Myocilin (Myoc) in Mus musculus

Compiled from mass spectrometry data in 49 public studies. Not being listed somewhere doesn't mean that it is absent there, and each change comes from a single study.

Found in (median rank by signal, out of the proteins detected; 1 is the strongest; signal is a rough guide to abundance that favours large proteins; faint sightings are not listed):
tendon [rank 75 of 2300 (3 studies, 68 to 400)]
flexor digitorum brevis muscle [rank 110 of 1700 (1 study)]
cerebrospinal fluid [rank 220 of 1100 (7 studies, 150 to 320)]
paw skin [rank 970 of 6900 (2 studies, 670 to 1300)]
extensor digitorum longus muscle [rank 710 of 3400 (2 studies, 460 to 960)]
urine [rank 460 of 1300 (2 studies, 120 to 800)]
muscle-tendon junction [rank 780 of 3400 (1 study)]
soleus muscle [rank 1000 of 3500 (8 studies, middle half 650 to 1300)]
forepaw [rank 820 of 1800 (1 study)]
cornea [rank 700 of 1100 (1 study)]
nucleus pulposus [rank 1400 of 4300 (1 study)]
tibialis anterior muscle [rank 1300 of 2800 (1 study)]
ear dermis [rank 1100 of 2000 (1 study)]
skeletal muscle [rank 1500 of 3500 (8 studies, middle half 960 to 1900)]
rectus femoris muscle [rank 1600 of 2700 (1 study)]
quadriceps muscle [rank 2300 of 4700 (2 studies, 1900 to 2600)]
diaphragm [rank 2600 of 6100 (1 study)]
blood myeloid cells [rank 2800 of 6000 (1 study)]
gastrocnemius muscle [rank 2200 of 3800 (4 studies, 1100 to 2600)]
sciatic nerve [rank 3300 of 7000 (3 studies, 2900 to 4300)]
bone marrow [rank 3400 of 6200 (1 study)]
spinal cord stem cell cultures [rank 4200 of 7700 (1 study)]
CD4+ T cells [rank 4100 of 7100 (1 study)]
thoracic aorta [rank 4700 of 7900 (1 study)]

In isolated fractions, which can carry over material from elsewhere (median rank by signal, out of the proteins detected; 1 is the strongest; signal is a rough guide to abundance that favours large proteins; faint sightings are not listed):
tail tendon, soluble fraction [rank 36 of 2600 (1 study)]
tail tendon, high salt/SDS extract [rank 48 of 1100 (1 study)]
gastrocnemius muscle, soluble fraction [rank 1100 of 4300 (1 study)]

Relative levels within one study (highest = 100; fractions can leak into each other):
tendon 100, muscle-tendon junction 34, skeletal muscle 24
lung 100, skeletal muscle 51, heart 25, stomach 10, down to bone marrow 9
paw skin 100, sciatic nerve 16, dorsal root ganglion 3, dorsal spinal cord 3

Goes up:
heterozygous Chchd10 mutant knock-in vs wild type — heart tissue of mice — 2.4× (n=4)
14-week-old vs 4-week-old females — paw skin (dermis and epidermis) of C57BL/6J mice — 3.8× (n=4)
14-week-old vs 4-week-old females — sciatic nerve of C57BL/6J mice — 2.3× (n=3)
hypergravity (3 g) vs normal gravity (1 g) — soleus muscle of adult male C57BL/6J mice — 1.5× (n=5)

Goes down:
A30P alpha-synuclein transgenic vs wild type, at 18 months of age — cerebrospinal fluid of mice — 1.5× (n=6)
18 months vs 3 months of age, A30P transgenic — cerebrospinal fluid of mice — 2.2× (n=6)
oim/oim vs wild type, C57BL/6J background — tail tendon of 18-week-old female C57BL/6J mice, high-salt and SDS extract fraction — 2.6× (n=3)

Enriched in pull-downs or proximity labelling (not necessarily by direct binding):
R3 peptide pull-down vs A3 control peptide pull-down — pull-downs with biotinylated peptides from sciatic nerve axoplasm of mice — quantified only in R3 peptide (n=3)
B2 SINE 5' fragment RNA pull-down vs biotin-only pull-down — sciatic nerve axoplasm of mice, pulled down with biotinylated RNA — 3.1× (n=3)
B2 SINE 3' fragment RNA pull-down vs biotin-only pull-down — sciatic nerve axoplasm of mice, pulled down with biotinylated RNA — 2.4× (n=3)

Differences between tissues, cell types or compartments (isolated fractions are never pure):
tendon vs central muscle — soleus muscle of mice, dissected into parts — 4.1× higher (n=4)
tendon vs muscle-tendon junction — soleus muscle of mice, dissected into parts — 2.6× higher (n=4)